**UDP-N-acetylglucosamine--dolichyl-phosphate N-acetylglucosaminephosphotransferase (DPAGT1), Sus scrofa**

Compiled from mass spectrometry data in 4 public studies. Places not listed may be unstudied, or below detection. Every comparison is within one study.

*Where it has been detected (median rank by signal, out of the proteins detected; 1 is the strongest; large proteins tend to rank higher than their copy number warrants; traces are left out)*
- pancreas  rank 2900 of 6500 (2 studies, 1900 to 3800)
- anterior pituitary cells  rank 3000 of 6400 (1 study)
- jejunum  rank 2300 of 3500 (1 study)